Title: Proteins co-purifying with TAP-tagged RBSR1 versus TAP-GFP in Trypanosoma brucei bloodstream forms

RBSR1 is a trypanosome protein with an RNA-recognition motif and an SR (serine-arginine) domain, the kind of domain found in splicing regulators. In this parasite every protein-coding mRNA gets a short capped leader added by trans splicing. RBSR1 was tagged at its own gene locus in cultured bloodstream-form T. brucei, purified on IgG beads and released with TEV protease. The result was compared with a similarly tagged GFP that was expressed from an inducible construct.

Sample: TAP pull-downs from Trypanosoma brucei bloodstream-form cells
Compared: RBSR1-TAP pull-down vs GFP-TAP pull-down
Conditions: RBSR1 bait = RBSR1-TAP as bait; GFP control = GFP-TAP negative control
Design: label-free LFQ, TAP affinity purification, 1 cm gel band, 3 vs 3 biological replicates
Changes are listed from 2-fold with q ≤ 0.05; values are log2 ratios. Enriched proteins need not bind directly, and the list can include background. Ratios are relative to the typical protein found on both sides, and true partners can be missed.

Of 149 proteins tested, 71 were enriched.

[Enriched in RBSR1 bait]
Tb927.9.9290 (Polyadenylate-binding protein 1 (Poly(A)-binding protein 1) (PABP 1) (PABP1)): +8.1, 3/3 agree, q=4e-08; Tb927.10.2240 (hypothetical protein, conserved): +7.6, 3/3 agree, q=4e-08; Tb927.11.14020 (RNA-binding protein (NRBD2)): +7.3, 3/3 agree, q=9e-08; Tb927.5.2080 (guanosine monophosphate reductase, putative): +6.8, 3/3 agree, q=5e-08; Tb927.10.5370 (40S ribosomal protein S10, putative): +6.3, 3/3 agree, q=5e-08; Tb927.9.15150 (unspecified product): +6.1, 3/3 agree, q=4e-08; Tb927.9.5690 (60S acidic ribosomal protein, putative): +5.9, 3/3 agree, q=1e-07; Tb927.11.9710 (60S ribosomal protein L10a, putative (RPL10A)): +5.8, 3/3 agree, q=5e-07; Tb927.10.14710 (40S ribosomal protein S2, putative (RPS2)): +5.6, 3/3 agree, q=5e-08; Tb927.10.16120 (inosine-5-monophosphate dehydrogenase,IMP dehydrogenase): +5.6, 3/3 agree, q=5e-08; Tb927.9.10770: +5.2, 3/3 agree, q=2e-07; Tb927.11.6140 (40S ribosomal protein S15A, putative): +5.1, 3/3 agree, q=2e-07; Tb927.6.4980 (40S ribosomal protein S14 (RPS14)): +5.0, 3/3 agree, q=4e-07; Tb927.11.11370 (receptor for activated C kinase 1 (RACK1)): +5.0, 3/3 agree, q=5e-08; Tb927.10.1100 (60S ribosomal protein L9, putative): +4.8, 3/3 agree, q=3e-07; Tb927.11.2060 (60S acidic ribosomal subunit protein, putative): +4.7, 3/3 agree, q=3e-07; Tb927.11.9720 (40S ribosomal protein S27, putative): +4.2, 3/3 agree, q=6e-08; Tb927.9.11410 (unspecified product): +4.1, 3/3 agree, q=6e-06; Tb927.11.4300 (60S ribosomal protein L18, putative (RPL18)): +3.8, 3/3 agree, q=6e-06; Tb927.7.3880 (protein kinase, putative): +3.4, 3/3 agree, q=0.0002; Tb927.8.6030 (60S ribosomal protein L12, putative): +3.4, 3/3 agree, q=5e-05.

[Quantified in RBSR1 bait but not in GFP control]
Tb927.9.13990 (RNA-binding protein, putative (DRBD2)): 3/3 replicates; Tb927.10.11390 (60S ribosomal protein L6, putative): 3/3 replicates; Tb927.10.8430 (40S ribosomal protein S12, putative): 3/3 replicates; Tb927.3.1370 (40S ribosomal protein S25, putative): 3/3 replicates; Tb927.6.1870 (eukaryotic translation initiation factor 4e, putative): 3/3 replicates; Tb927.7.240 (40S ribosomal protein S33, putative): 3/3 replicates; Tb927.11.10910 (40S ribosomal protein SA, putative): 3/3 replicates; Tb927.5.2140 (regulator of nonsense transcripts UPF1): 3/3 replicates; Tb927.9.5590 (DNA topoisomerase ii (TOP2)): 3/3 replicates; Tb927.2.5240 (PRP19-like protein, putative (TbPRP19)): 3/3 replicates; Tb927.10.10850 (argonaute-like protein (AGO1)): 3/3 replicates; Tb927.9.8720 (fructose-1,6-bisphosphatase (FBPase)): 3/3 replicates; Tb927.7.2570 (guide RNA associated protein, GAP2): 3/3 replicates; Tb927.6.740 (ATP-dependent DEAH-box RNA helicase, putative): 3/3 replicates; Tb927.7.1050 (40S ribosomal protein S16, putative): 3/3 replicates; Tb927.8.900 (splicing factor TSR1 (TSR1)): 3/3 replicates; Tb927.11.6300 (40S ribosomal protein S5, putative): 3/3 replicates; Tb927.2.3800 (guide RNA associated protein, GAP1,MRB1-associated protein): 3/3 replicates; Tb927.8.3750 (nucleolar protein, putative): 3/3 replicates; Tb927.9.6070 (40S ribosomal protein S3, putative (RPS3)): 3/3 replicates; Tb927.10.12330 (zinc finger protein family member, putative (ZC3H34)): 3/3 replicates; Tb927.10.170 (pseudouridine synthase, Cbf5p): 3/3 replicates; Tb927.10.3380 (60S acidic ribosomal protein P2, putative): 3/3 replicates; Tb927.8.1340 (60S ribosomal protein L7a, putative): 3/3 replicates; Tb927.11.11830 (40S ribosomal protein S17, putative): 3/3 replicates; Tb927.6.5130 (60S acidic ribosomal protein P2, putative): 3/3 replicates; Tb927.2.4710 (RNA-binding protein, putative (TRRM1)): 3/3 replicates.
Tb927.9.5320 (nucleolar RNA binding protein, putative): 3/3 replicates; Tb927.10.10010 (60S acidic ribosomal protein, putative): 3/3 replicates; Tb927.6.3690 (pre-mRNA cleavage complex II Clp1-like, conserved): 3/3 replicates; Tb927.4.2040 (ALBA-Domain Protein (ALBA3)): 3/3 replicates; Tb927.11.2300 (eukaryotic peptide chain release factor subunit 1, putative (ERF1)): 3/3 replicates; Tb927.9.8820 (hypothetical protein, conserved): 3/3 replicates; TB927.1.120 (retrotransposon hot spot protein 4 (RHS4), putative): 3/3 replicates; Tb927.9.15090 (cytosolic coat protein, putative): 3/3 replicates; Tb927.6.4970 (serine/arginine-rich protein specific kinase SRPK, putative,protein kinase, putative): 3/3 replicates; Tb927.3.1610 (protein kinase, putative): 3/3 replicates; Tb927.10.7500 (fibrillarin (NOP1)): 3/3 replicates; Tb927.7.5180 (60S ribosomal protein L23a, putative): 3/3 replicates; Tb927.2.3880 (heterogeneous nuclear ribonucleoprotein H/F, putative (HNRNPH)): 3/3 replicates; Tb927.4.1310 (ZFP family member, putative (ZC3H9)): 3/3 replicates; Tb927.7.700 (hypothetical protein, conserved): 3/3 replicates; Tb927.9.5150 (ribosomal protein S6, putative,NHP2/RS6-like protein (NHP2)): 3/3 replicates; Tb927.11.280 (hypothetical protein, conserved): 3/3 replicates; Tb927.4.310 (hypothetical protein, conserved): 3/3 replicates; Tb927.10.10590 (histone H2B, putative): 3/3 replicates; Tb927.8.6770 (hypothetical protein, conserved): 3/3 replicates; Tb927.10.6640 (COP-coated vesicle membrane protein erv25 precursor, putative,ER--golgi transport protein erv25 precursor, putative): 3/3 replicates; Tb927.3.1590 (mitochondrial RNA binding complex 1 subunit (MRB1590)): 3/3 replicates; Tb927.10.14360 (U2 small nuclear ribonucleoprotein 40K (U2_40K)): 3/3 replicates.

Ribosomal proteins from both subunits, RACK1 and poly(A)-binding protein 1 are strongly enriched, and a cap-binding translation initiation factor is also present. These point to association with translating mRNPs alongside the nuclear splicing machinery, represented here by PRP19. Ribosomal proteins often stick non-specifically in RNA-protein pull-downs, so their enrichment should be read with caution. The GFP control replicates were technical repeats, not independent biological preparations.